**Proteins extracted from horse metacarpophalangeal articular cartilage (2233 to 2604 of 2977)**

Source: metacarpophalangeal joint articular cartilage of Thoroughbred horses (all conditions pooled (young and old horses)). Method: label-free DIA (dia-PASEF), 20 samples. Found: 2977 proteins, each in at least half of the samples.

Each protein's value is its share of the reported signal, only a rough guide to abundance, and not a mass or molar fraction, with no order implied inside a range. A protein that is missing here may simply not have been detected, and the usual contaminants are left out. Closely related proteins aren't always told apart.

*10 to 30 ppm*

| gene name | protein id | description |
| --- | --- | --- |
| A0A3Q2I2H1 | A0A3Q2I2H1 | Ig-like domain-containing protein |
| A0A3Q2I8J7 | A0A3Q2I8J7 | Jacalin-type lectin domain-containing protein |
| A0A5F5PY83 | A0A5F5PY83 | C-type lectin domain-containing protein |
| A0A9L0SG57 | A0A9L0SG57 | RNMT-activating mini protein |
| ABHD10 | F6ZNA7 | Palmitoyl-protein thioesterase ABHD10, mitochondrial |
| ABRAXAS2 | A0A3Q2H0Z7 | Abraxas 2, BRISC complex subunit |
| ACAA1 | A0A9L0RN67 | Acetyl-CoA acyltransferase 1 |
| ACAD8 | F6ZTZ5 | Acyl-CoA dehydrogenase family member 8 |
| ACADVL | A0A3Q2H2J1 | Very long-chain specific acyl-CoA dehydrogenase, mitochondrial |
| ACSF2 | A0A3Q2KMW6 | Medium-chain acyl-CoA ligase ACSF2, mitochondrial |
| ACSL3 | F6ZH19 | long-chain-fatty-acid--CoA ligase |
| ACVR1 | F7B4G7 | Serine/threonine-protein kinase receptor |
| ADISSP | A0A5F5PKP4 | Adipose-secreted signaling protein |
| ALDH16A1 | A0A9L0TI87 | Aldehyde dehydrogenase family 16 member A1 |
| ALPL | A0A9L0S3W7 | Alkaline phosphatase |
| AP1M1 | A0A3Q2GRS1 | Adaptor related protein complex 1 subunit mu 1 |
| APP | A0A3Q2IKB0 | Amyloid-beta A4 protein |
| ARL6 | A0A3Q2LHH2 | ADP-ribosylation factor-like protein 6 |
| ARRB1 | A0A3Q2GWH7 | Beta-arrestin-1 |
| ASPSCR1 | A0A3Q2GTS7 | ASPSCR1 tether for SLC2A4, UBX domain containing |
| ATG3 | A0A3Q2L0A4 | Ubiquitin-like-conjugating enzyme ATG3 |
| ATL3 | F7BTZ8 | Atlastin GTPase 3 |
| ATP6V0A1 | A0A3Q2LSE5 | V-type proton ATPase subunit a |
| ATP6V1C1 | A0A3Q2LDY4 | V-type proton ATPase subunit C |
| B4GALT4 | A0A3Q2H9P1 | Beta-1,4-galactosyltransferase |
| BRCC3 | F6YDI4 | Lys-63-specific deubiquitinase |
| BRD3 | F6YSU4 | Bromodomain containing 3 |
| BTD | A0A9L0SSE8 | Biotinidase |
| BZW2 | A0A3Q2HTZ8 | eIF5-mimic protein 1 |
| C2H1orf50 | A0A9L0RTK8 | Uncharacterized protein |
| CACNA2D1 | A0A3Q2H0H3 | Calcium voltage-gated channel auxiliary subunit alpha2delta 1 |
| CAMK1D | A0A9L0RT02 | Calcium/calmodulin dependent protein kinase ID |
| CAPN7 | F7AE26 | Calpain 7 |
| CARMIL1 | F6YQ33 | Capping protein regulator and myosin 1 linker 1 |
| CBR4 | F6XFP1 | 3-ketoacyl-[acyl-carrier-protein] reductase beta subunit |
| CBX1 | F6W843 | Chromobox 1 |
| CBX5 | F6UM66 | Chromobox 5 |
| CCAR2 | F6VJ81 | Cell cycle and apoptosis regulator 2 |
| CCDC22 | A0A9L0RRP9 | Coiled-coil domain-containing protein 22 |
| CCDC25 | A0A9L0T8M7 | Coiled-coil domain-containing protein 25 |
| CCDC97 | A0A9L0SJA5 | Coiled-coil domain containing 97 |
| CCNY | A0A9L0SF12 | Cyclin Y |
| CD81 | F6Q9S8 | CD81 molecule |
| CDA | A0A9L0TJZ7 | Cytidine deaminase |
| CDK11 | F6QCC7 | Protein kinase domain-containing protein |
| CFDP1 | F6QRX0 | Craniofacial development protein 1 |
| CHD4 | F7B896 | DNA helicase |
| CHMP2B | F6QV41 | Charged multivesicular body protein 2B |
| CHST3 | A0A9L0S0Z3 | Sulfotransferase |
| CISD1 | A0A5F5PM81 | CDGSH iron sulfur domain 1 |
| CLIC5 | A0A3Q2I8W6 | Chloride intracellular channel protein |
| CLN5 | F6S1Y9 | CLN5 intracellular trafficking protein |
| CNPY3 | F7CNK7 | Protein canopy homolog 3 |
| COMMD6 | F6YTA7 | COMM domain-containing protein 6 |
| COMT | Q5H879 | Catechol O-methyltransferase |
| COX4I1 | F6ZKC8 | Cytochrome c oxidase subunit 4 isoform 1, mitochondrial |
| CPOX | A0A9L0R251 | coproporphyrinogen oxidase |
| CPT2 | F6XKH9 | Carnitine O-palmitoyltransferase 2, mitochondrial |
| CREB1 | F7ALB5 | cAMP responsive element binding protein 1 |
| CREB5 | F7BT04 | cAMP responsive element binding protein 5 |
| CRISPLD2 | F6SS57 | Cysteine rich secretory protein LCCL domain containing 2 |
| CSNK1A1 | A0A3Q2LBA4 | non-specific serine/threonine protein kinase |
| CSNK2A2 | F6ZR68 | Casein kinase 2 alpha 2 |
| CTNNA1 | A0A9L0T7L4 | Catenin alpha 1 |
| CTNND1 | A0A3Q2KZ20 | Catenin delta 1 |
| CYB5A | P00170 | Cytochrome b5 |
| DAZAP1 | F6VE09 | DAZ associated protein 1 |
| DCK | A0A9L0RAP3 | Deoxycytidine kinase |
| DCTN5 | A0A5F5PUS6 | Dynactin subunit 5 |
| DDX21 | A0A9L0S9Q4 | RNA helicase |
| DHFR | A0A9L0SH18 | Dihydrofolate reductase |
| DHRS13 | F7CSY5 | Dehydrogenase/reductase 13 |
| DHRS7 | F6ZYE1 | Dehydrogenase/reductase 7 |
| DMGDH | A0A5F5PRM1 | Dimethylglycine dehydrogenase |
| DNAJC2 | A0A3Q2HJ99 | DnaJ homolog subfamily C member 2 |
| DNAJC8 | A0A3Q2I225 | DnaJ heat shock protein family (Hsp40) member C8 |
| DOHH | F6QI75 | Deoxyhypusine hydroxylase |
| DPM1 | F7AEN3 | Dolichol-phosphate mannosyltransferase subunit 1 |
| DPP3 | F6TNY4 | Dipeptidyl peptidase 3 |
| DTD1 | A0A9L0T132 | D-aminoacyl-tRNA deacylase |
| EEA1 | A0A3Q2IC79 | Early endosome antigen 1 |
| EEF1A2 | F6Q4R1 | Elongation factor 1-alpha |
| EIF2B5 | F6ZEW5 | eIF-2B GDP-GTP exchange factor subunit epsilon |
| EIF2D | A0A5F5PHS4 | Eukaryotic translation initiation factor 2D |
| EMG1 | A0A9L0SB07 | EMG1 N1-specific pseudouridine methyltransferase |
| EPS15L1 | A0A3Q2GSS2 | Epidermal growth factor receptor pathway substrate 15 like 1 |
| ERC1 | F6PID4 | ELKS/RAB6-interacting/CAST family member 1 |
| ERO1A | A0A9L0SI63 | ERO1-like protein alpha |
| FAM151B | F7AQM1 | Family with sequence similarity 151 member B |
| FAM98A | F6Z4V6 | Family with sequence similarity 98 member A |
| FAP | A0A3Q2HB68 | Fibroblast activation protein alpha |
| FBN2 | F6ZXJ2 | Fibrillin 2 |
| FLOT1 | F6Z0M9 | Flotillin |
| FPGT | A0A3Q2H177 | Fucose-1-phosphate guanylyltransferase |
| G3BP2 | A0A9L0TGG6 | G3BP stress granule assembly factor 2 |
| GAB1 | A0A9L0RAZ4 | GRB2 associated binding protein 1 |
| GALNT1 | F7BR14 | Polypeptide N-acetylgalactosaminyltransferase |
| GAPVD1 | A0A3Q2H270 | GTPase activating protein and VPS9 domains 1 |
| GCHFR | A0A9L0R6C2 | GTP cyclohydrolase 1 feedback regulatory protein |
| GCN1 | A0A3Q2I112 | GCN1 activator of EIF2AK4 |
| GDF15 | A0A3Q2GZK8 | Growth differentiation factor 15 |
| GGACT | A0A9L0R2D2 | Gamma-glutamylaminecyclotransferase |
| GMPR | A0A9L0TC00 | GMP reductase |
| GNB4 | A0A9L0R977 | G protein subunit beta 4 |
| GOLIM4 | F6YLI8 | Golgi integral membrane protein 4 |
| GOLPH3L | F6X7B0 | Golgi phosphoprotein 3 like |
| GPX7 | F6TY38 | Glutathione peroxidase |
| GSK3A | A0A9L0RES3 | [tau protein] kinase |
| GTF2F1 | F7DTA0 | Transcription initiation factor IIF subunit alpha |
| GTPBP4 | F7A6X8 | Nucleolar GTP-binding protein 1 |
| HDAC1 | A0A9L0THI4 | Histone deacetylase 1 |
| HDGFL2 | A0A3Q2L8N9 | Hepatoma-derived growth factor-related protein 2 |
| HMGCL | A0A3Q2HV64 | Hydroxymethylglutaryl-CoA lyase, mitochondrial |
| HMGN1 | A0A9L0S4V0 | High mobility group nucleosome binding domain 1 |
| HNRNPLL | A0A9L0RA12 | Heteroous nuclear ribonucleoprotein L like |
| HPF1 | A0A9L0RUK7 | Histone PARylation factor 1 |
| IL17B | F6ZF52 | Interleukin 17B |
| ITGA1 | A0A3Q2HMM5 | Integrin subunit alpha 1 |
| JPT2 | A0A9L0S865 | Jupiter microtubule associated homolog 2 |
| KPNA6 | A0A9L0TLD2 | Importin subunit alpha |
| KRR1 | A0A9L0TTH6 | KRR1 small subunit processome component |
| LARP6 | A0A9L0RF29 | La ribonucleoprotein 6, translational regulator |
| LLGL1 | F7CIU8 | LLGL scribble cell polarity complex component 1 |
| LOC102150143 | F6ZPQ6 | Serum amyloid A protein |
| LSM12 | F6YE35 | LSM12 homolog |
| LSM14A | A0A9L0SJ83 | LSM14A mRNA processing body assembly factor |
| LTBP1 | F6W6E8 | Latent transforming growth factor beta binding protein 1 |
| LUC7L3 | A0A9L0RZM7 | LUC7 like 3 pre-mRNA splicing factor |
| MAP2K6 | A0A9L0SV87 | mitogen-activated protein kinase kinase |
| MAP4K4 | A0A9L0SLZ4 | non-specific serine/threonine protein kinase |
| MAPRE2 | A0A9L0S1G0 | Microtubule-associated protein RP/EB family member 2 |
| MCCC2 | A0A5F5Q004 | methylcrotonoyl-CoA carboxylase |
| MEF2D | A0A9L0TDQ4 | Myocyte enhancer factor 2D |
| MMAB | A0A5F5PJM7 | Metabolism of cobalamin associated B |
| MME | F7B8E7 | Neprilysin |
| MOB2 | A0A9L0SL52 | MOB kinase activator 2 |
| MOXD1 | F6SBH2 | Monooxygenase DBH like 1 |
| MRE11 | A0A9L0S820 | Double-strand break repair protein |
| MTA2 | F6PQI8 | Metastasis associated 1 family member 2 |
| MTARC2 | F7BNX8 | Mitochondrial amidoxime reducing component 2 |
| MYG1 | A0A3Q2HYW2 | MYG1 exonuclease |
| NCLN | A0A3Q2HMW2 | Nicalin |
| NDRG3 | A0A3Q2HDM2 | Protein NDRG3 |
| NMT1 | A0A9L0RAA8 | Glycylpeptide N-tetradecanoyltransferase |
| NOL7 | A0A5F5Q0N2 | Nucleolar protein 7 |
| NOP16 | F6WGA8 | Nucleolar protein 16 |
| NPC2 | A0A3Q2GUW1 | NPC intracellular cholesterol transporter 2 |
| NPEPL1 | A0A3Q2I8G2 | Aminopeptidase like 1 |
| NQO2 | A0A9L0RDR6 | N-ribosyldihydronicotinamide:quinone reductase 2 |
| NRF1 | A0A9L0R0P7 | Nuclear respiratory factor 1 |
| NUP54 | A0A3Q2HMG1 | Nucleoporin 54 |
| NUP98 | F6VXK5 | Nuclear pore complex protein Nup98-Nup96 |
| OCIAD1 | F6S1L5 | OCIA domain-containing protein 1 |
| OSBPL1A | F7CW96 | Oxysterol-binding protein |
| OSGEP | A0A9L0SPP9 | N(6)-L-threonylcarbamoyladenine synthase |
| P3H1 | F6UX29 | procollagen-proline 3-dioxygenase |
| PAPLN | F6VT48 | Papilin, proteoglycan like sulfated glycoprotein |
| PCCB | A0A5F5PGK6 | Propionyl-CoA carboxylase beta chain, mitochondrial |
| PDGFC | A0A9L0RNJ1 | Platelet-derived growth factor C |
| PGAM5 | A0A9L0R7R5 | Serine/threonine-protein phosphatase PGAM5, mitochondrial |
| PHF5A | F6VHY1 | PHD finger protein 5A |
| PICALM | F7D8Z8 | Phosphatidylinositol binding clathrin assembly protein |
| PITPNA | F6ZW92 | Phosphatidylinositol transfer protein alpha isoform |
| PLEKHF2 | A0A3Q2HWW6 | Pleckstrin homology and FYVE domain containing 2 |
| PLEKHO2 | A0A3Q2I1Y0 | Pleckstrin homology domain containing O2 |
| PNKP | A0A5F5Q2T5 | Polynucleotide kinase 3'-phosphatase |
| PPP4C | F6X854 | Serine/threonine-protein phosphatase |
| PREX1 | F7BZV9 | Phosphatidylinositol-3,4,5-trisphosphate dependent Rac exchange factor 1 |
| PRPF4 | A0A3Q2HR67 | Pre-mRNA processing factor 4 |
| PRPF8 | F6RNK0 | Pre-mRNA processing factor 8 |
| PRPSAP1 | A0A9L0TIU7 | Phosphoribosyl pyrophosphate synthetase associated protein 1 |
| PRRC2A | F6VNR4 | Proline rich coiled-coil 2A |
| PRUNE1 | F7D785 | Prune exopolyphosphatase 1 |
| PTK7 | A0A9L0RW16 | Protein tyrosine kinase 7 (inactive) |
| PXDN | A0A9L0TF86 | Peroxidasin |
| PYCR2 | F7C780 | Pyrroline-5-carboxylate reductase |
| PYM1 | A0A9L0SSN5 | PYM homolog 1, exon junction complex associated factor |
| RAB35 | A0A9L0SEM2 | RAB35, member RAS onco family |
| RAB4B | A0A9L0STB9 | RAB4B, member RAS oncogene family |
| RBM25 | A0A9L0QZD1 | RNA binding motif protein 25 |
| RCC1 | A0A9L0RMM9 | Regulator of chromosome condensation 1 |
| RIPOR1 | A0A9L0SYN5 | RHO family interacting cell polarization regulator 1 |
| RPAP3 | F7DHF7 | RNA polymerase II-associated protein 3 |
| RPS6KA3 | A0A9L0RJJ0 | Ribosomal protein S6 kinase |
| RRAGA | A0A3Q2H8X1 | Ras-related GTP-binding protein |
| RTKN | F7C226 | Rhotekin |
| SCARA3 | F7AR72 | Scavenger receptor class A member 3 |
| SCCPDH | F6VHF2 | Saccharopine dehydrogenase-like oxidoreductase |
| SDF4 | F6PNM1 | 45 kDa calcium-binding protein |
| SEC24C | F6XTW3 | SEC24 homolog C, COPII coat complex component |
| SEPTIN5 | A0A9L0SGH6 | Septin-5 |
| SERPINA6 | F7DRS2 | Corticosteroid-binding globulin |
| SF3A1 | A0A9L0RE97 | Splicing factor 3a subunit 1 |
| SF3A2 | A0A3Q2H3Z3 | Splicing factor 3a subunit 2 |
| SF3B2 | A0A9L0RE13 | Splicing factor 3b subunit 2 |
| SF3B6 | A0A9L0RVP5 | Splicing factor 3b subunit 6 |
| SFRP4 | A0A9L0R7M7 | Secreted frizzled related protein 4 |
| SHOC2 | A0A3Q2I9F4 | SHOC2 leucine rich repeat scaffold protein |
| SIRT5 | A0A9L0T9B1 | NAD-dependent protein deacylase sirtuin-5, mitochondrial |
| SLC16A1 | A0A3Q2HUY7 | Monocarboxylate transporter 1 |
| SLC5A3 | A0A9L0SUE0 | Solute carrier family 5 member 3 |
| SMARCA2 | F6SDJ1 | Bromo domain-containing protein |
| SMARCA5 | F7AE75 | SWI/SNF related, matrix associated, actin dependent regulator of chromatin, subfamily a, member 5 |
| SNX6 | A0A9L0TTN2 | Sorting nexin |
| SPCS2 | A0A5F5PSQ2 | Signal peptidase complex subunit 2 |
| SPON1 | F6TRQ6 | Spondin-1 |
| SPTBN1 | F6UM00 | Spectrin beta chain |
| SRRM2 | A0A5F5PZI8 | Serine/arginine repetitive matrix 2 |
| STARD13 | A0A3Q2HLB1 | StAR related lipid transfer domain containing 13 |
| STAT3 | A0A9L0SQC1 | Signal transducer and activator of transcription |
| STBD1 | A0A9L0RI06 | Starch binding domain 1 |
| STK19 | F6RQC6 | Serine/threonine kinase 19 |
| STK38L | A0A9L0SF89 | Serine/threonine kinase 38 like |
| STXBP2 | F7AZ73 | Syntaxin-binding protein 2 |
| SUCLG2 | A0A9L0SDR7 | Succinate--CoA ligase |
| SUPT5H | A0A3Q2HQ12 | Transcription elongation factor SPT5 |
| SUSD5 | A0A9L0R1M5 | Sushi domain containing 5 |
| SYNE2 | A0A3Q2ICF5 | Spectrin repeat containing nuclear envelope protein 2 |
| TES | Q2QLB2 | Testin |
| TMEM106B | A0A9L0RCV8 | Transmembrane protein 106B |
| TMX4 | A0A3Q2I5L9 | Thioredoxin related transmembrane protein 4 |
| TNS2 | A0A3Q2HWM6 | Tensin 2 |
| TP53I13 | F6QYJ5 | Tumor protein p53 inducible protein 13 |
| TSC22D2 | A0A3Q2HRQ2 | TSC22 domain family member 2 |
| UBE2R2 | A0A3Q2HGB6 | Ubiquitin conjugating enzyme E2 R2 |
| UBR4 | A0A3Q2GTB7 | Ubiquitin protein ligase E3 component n-recognin 4 |
| UBTD1 | F6WM60 | Ubiquitin domain-containing protein 1 |
| UBXN4 | F6YDF9 | UBX domain-containing protein 4 |
| UBXN6 | A0A9L0T903 | UBX domain protein 6 |
| UPP1 | F6UCN5 | Uridine phosphorylase |
| USP8 | A0A3Q2HXC7 | Ubiquitin specific peptidase 8 |
| VEGFA | Q9GKR0 | Vascular endothelial growth factor A |
| VPS26C | F7CJJ6 | VPS26 endosomal protein sorting factor C |
| VPS45 | A0A5F5Q1Q5 | Vacuolar protein sorting 45 homolog |
| WASHC1 | A0A9L0RZQ5 | WH2 domain-containing protein |
| ZC3H15 | F6PSI1 | Zinc finger CCCH domain-containing protein 15 |
| ZNF330 | F7DJQ7 | Zinc finger protein 330 |
| ZYX | F7DZB2 | Zyxin |

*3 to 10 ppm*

| symbol | accession | protein name |
| --- | --- | --- |
| A0A3Q2H7D9 | A0A3Q2H7D9 | GOLD domain-containing protein |
| ACSL1 | A0A9L0S4L0 | Long-chain-fatty-acid--CoA ligase |
| ACSS3 | A0A9L0SGT0 | Acyl-CoA synthetase short-chain family member 3, mitochondrial |
| ADO | A0A3Q2HM22 | 2-aminoethanethiol dioxygenase |
| ANK3 | A0A3Q2H0A1 | Ankyrin 3 |
| ARHGAP17 | A0A3Q2HXB8 | Rho GTPase activating protein 17 |
| ARHGDIB | K9KB03 | Rho GDP dissociation inhibitor beta |
| ARL8A | F6T8Q6 | ADP ribosylation factor like GTPase 8A |
| BAG1 | F6S0E7 | BAG family molecular chaperone regulator 1 |
| BAG5 | F7B1A9 | BAG family molecular chaperone regulator 5 |
| BAIAP2 | A0A3Q2IGU2 | Brain-specific angiogenesis inhibitor 1-associated protein 2 |
| BAX | A0A9L0RT93 | BCL2 associated X, apoptosis regulator |
| BTF3 | A0A9L0TFZ6 | Transcription factor BTF3 |
| C7H11orf58 | A0A9L0S6U3 | Small acidic protein |
| CA1 | F6ZBG0 | Carbonic anhydrase |
| CA3 | P07450 | Carbonic anhydrase 3 |
| CA5B | A0A3Q2LE53 | Carbonic anhydrase |
| CASP6 | F6UYG8 | Caspase-6 |
| CC2D1B | A0A9L0T2Q5 | Coiled-coil and C2 domain containing 1B |
| CCDC8 | A0A9L0TD17 | Coiled-coil domain containing 8 |
| CD58 | A0A9L0THG8 | Ig-like domain-containing protein |
| CEBPB | A0A9L0R1R0 | CCAAT/enhancer-binding protein |
| CMPK2 | F6PQ62 | Cytidine/uridine monophosphate kinase 2 |
| COMMD10 | A0A3Q2H4G3 | COMM domain containing 10 |
| CRAT | A0A3Q2HMG4 | Carnitine O-acetyltransferase |
| CUL2 | A0A3Q2L9D5 | Cullin 2 |
| DCUN1D1 | F6Q8L6 | DCN1-like protein |
| DEFA7 | A0A5F5PU65 | Defensin, alpha 5, Paneth cell-specific |
| DENR | F6X4Y8 | Density-regulated protein |
| DIABLO | F7D7B2 | Direct IAP-binding protein with low pI |
| DNAJB2 | A0A3Q2IBX0 | DnaJ heat shock protein family (Hsp40) member B2 |
| DPP7 | F6YP32 | Dipeptidyl peptidase 7 |
| EBP | F6YVN4 | cholestenol Delta-isomerase |
| ECPAS | A0A3Q2I8J5 | Ecm29 proteasome adaptor and scaffold |
| F6PYR5 | F6PYR5 | C-C motif chemokine |
| FBXO6 | A0A9L0RMI6 | F-box protein 6 |
| FGFR2 | F7CXP1 | Fibroblast growth factor receptor |
| FLII | A0A9L0QYJ1 | FLII actin remodeling protein |
| FTO | A0A3Q2HV27 | Alpha-ketoglutarate-dependent dioxygenase FTO |
| FUNDC2 | F6RA93 | FUN14 domain-containing protein 2 |
| GABPA | F7B0D2 | GA binding protein transcription factor subunit alpha |
| GALNT2 | A0A9L0SRA1 | Polypeptide N-acetylgalactosaminyltransferase |
| GATM | F7A204 | Glycine amidinotransferase |
| GCNT4 | F6STG0 | Glucosaminyl (N-acetyl) transferase 4 |
| GDF5 | F7BKJ7 | Growth differentiation factor 5 |
| GGPS1 | F6SQ75 | Geranylgeranyl diphosphate synthase 1 |
| GLIPR2 | A0A9L0RLJ1 | GLI pathosis related 2 |
| GOLT1B | A0A9L0RSQ5 | Golgi transport 1B |
| HIBCH | F7CEN7 | 3-hydroxyisobutyryl-CoA hydrolase |
| IARS2 | A0A3Q2I7V9 | isoleucine--tRNA ligase |
| IDI1 | F6S2D0 | isopentenyl-diphosphate Delta-isomerase |
| IFIT5 | A0A3Q2I937 | Interferon induced protein with tetratricopeptide repeats 5 |
| IGHE | A0A9L0S2W4 | Immunoglobulin heavy constant epsilon |
| IMPDH2 | A0A9L0RH24 | Inosine-5'-monophosphate dehydrogenase |
| INPPL1 | F6XSU1 | Phosphatidylinositol 3,4,5-trisphosphate 5-phosphatase 2 |
| ITGA6 | A0A9L0SN34 | Integrin subunit alpha 6 |
| ITSN2 | F6ZBZ3 | Intersectin 2 |
| JAM3 | A0A9L0TJ41 | Junctional adhesion molecule 3 |
| KLHL11 | A0A9L0RK13 | Kelch like family member 11 |
| LAGE3 | A0A3Q2HA32 | L antigen family member 3 |
| LAMTOR1 | A0A5F5PJF4 | Ragulator complex protein LAMTOR1 |
| LOC100053137 | A0A9L0RKP8 | Citrate transport protein |
| LOC100071074 | F6QB61 | Peptidoglycan-recognition protein |
| LYG1 | F6TJC3 | Lysozyme g-like protein |
| MAN2C1 | F6YTG8 | alpha-mannosidase |
| MAP1S | F7CBN7 | Microtubule associated protein 1S |
| MBLAC1 | A0A9L0RT54 | Metallo-beta-lactamase domain-containing protein 1 |
| MDC1 | A0A9L0SYF0 | Mediator of DNA damage checkpoint protein 1 |
| METAP1 | F6R241 | Methionine aminopeptidase |
| MORF4L1 | A0A3Q2L7P5 | Uncharacterized protein |
| MPP7 | A0A3Q2KND1 | MAGUK p55 subfamily member 7 |
| MRPS16 | F6RC42 | Mitochondrial ribosomal protein S16 |
| MRRF | F6QDD5 | Mitochondrial ribosome recycling factor |
| NADK2 | A0A3Q2GYY5 | NAD(+) kinase |
| NDUFS1 | A0A9L0R454 | NADH-ubiquinone oxidoreductase 75 kDa subunit, mitochondrial |
| NDUFS7 | F7D489 | NADH dehydrogenase [ubiquinone] iron-sulfur protein 7, mitochondrial |
| NEBL | F7CK56 | Nebulette |
| NELFA | A0A9L0T810 | Negative elongation factor complex member A |
| NIPSNAP3A | A0A9L0RCA9 | NIPSNAP domain-containing protein |
| NTPCR | F6W380 | Nucleoside-triphosphatase, cancer-related |
| NUDCD2 | A0A9L0RYB8 | NudC domain containing 2 |
| NXF1 | F6S7D4 | Nuclear RNA export factor 1 |
| PDGFRB | F6Q748 | Platelet-derived growth factor receptor beta |
| PDK3 | A0A9L0RJ45 | Protein-serine/threonine kinase |
| PEA15 | A0A9L0RI25 | Astrocytic phosphoprotein PEA-15 |
| PFKFB3 | A0A3Q2GUI2 | 6-phosphofructo-2-kinase/fructose-2,6-biphosphatase 3 |
| PHYKPL | F6ZIT3 | 5-phosphohydroxy-L-lysine phospho-lyase |
| PIN1 | F7BLZ7 | Peptidyl-prolyl cis-trans isomerase |
| PIP4K2B | F7BQA1 | Phosphatidylinositol-5-phosphate 4-kinase type 2 beta |
| PIP4K2C | A0A3Q2HTX7 | Phosphatidylinositol 5-phosphate 4-kinase type-2 gamma |
| PIP5K1A | F6TGG7 | Phosphatidylinositol-4-phosphate 5-kinase type 1 alpha |
| PKD1 | F6V4D9 | Polycystin 1, transient receptor potential channel interacting |
| PLEKHA2 | A0A9L0T7G6 | Pleckstrin homology domain containing A2 |
| PLRG1 | A0A3Q2I9L3 | Pleiotropic regulator 1 |
| PNN | A0A3Q2I003 | Pinin |
| POGLUT1 | A0A9L0TDD4 | Protein O-glucosyltransferase 1 |
| POLR2C | A0A9L0SD09 | RNA polymerase II subunit C |
| PPA2 | A0A3Q2I8U5 | inorganic diphosphatase |
| PPAT | A0A9L0RS18 | Amidophosphoribosyltransferase |
| PPL | F7DK11 | Periplakin |
| PPP1R12A | F6UWT0 | Protein phosphatase 1 regulatory subunit |
| PPP1R1B | F7E107 | Protein phosphatase 1 regulatory subunit 1B |
| PROC | A0A5F5PZL5 | Vitamin K-dependent protein C |
| PRPF4B | F7DW09 | Serine/threonine-protein kinase PRP4 homolog |
| PRRC2C | A0A3Q2LI33 | Proline rich coiled-coil 2C |
| PTPN6 | F6U9W6 | Tyrosine-protein phosphatase non-receptor type |
| RAB28 | A0A5F5PSK2 | Ras-related protein Rab-28 |
| RANBP3 | A0A3Q2H7Y4 | RAN binding protein 3 |
| RAP1GDS1 | F6TFL5 | Rap1 GTPase-GDP dissociation stimulator 1 |
| SAT2 | A0A9L0TC16 | Spermidine/spermine N1-acetyltransferase family member 2 |
| SCARA5 | F6ZYP7 | Scavenger receptor class A member 5 |
| SELENOO | F6PQA1 | Selenoprotein O |
| SGSH | F6RC31 | N-sulfoglucosamine sulfohydrolase |
| SHC1 | F6ZGT4 | SHC-transforming protein 1 |
| SMCHD1 | A0A3Q2H025 | Structural maintenance of chromosomes flexible hinge domain containing 1 |
| SNW1 | F7ACV1 | SNW domain-containing protein 1 |
| SNX21 | F6YDL0 | Sorting nexin family member 21 |
| SPRYD4 | F6RPA7 | SPRY domain containing 4 |
| SUCLG1 | A0A3Q2HKZ1 | Succinate--CoA ligase |
| SUPT4H1 | F6X649 | SPT4 homolog, DSIF elongation factor subunit |
| TAOK2 | A0A5F5PYI2 | non-specific serine/threonine protein kinase |
| TMED5 | F6XCR3 | Transmembrane emp24 domain-containing protein 5 |
| TNFAIP6 | A0A5F5PRN5 | TNF alpha induced protein 6 |
| TRADD | A0A9L0T289 | Tumor necrosis factor receptor type 1-associated DEATH domain protein |
| TTC1 | F7E2T3 | Tetratricopeptide repeat domain 1 |
| UBA3 | A0A3Q2I7X7 | NEDD8-activating enzyme E1 catalytic subunit |
| UBE2E2 | A0A3Q2HSF5 | Ubiquitin conjugating enzyme E2 E2 |
| UBE4A | A0A9L0RZB3 | Ubiquitin conjugation factor E4 |
| USP39 | A0A3Q2KZ68 | ubiquitinyl hydrolase 1 |
| VAMP2 | A0A5F5PLH1 | Vesicle-associated membrane protein 2 |
| VNN1 | F6Z129 | Pantetheinase |
| VPS35L | F6T9J3 | VPS35 endosomal protein-sorting factor-like |
| WNK3 | H9GZM4 | WNK lysine deficient protein kinase 3 |
| XYLB | A0A3Q2KS71 | Xylulose kinase |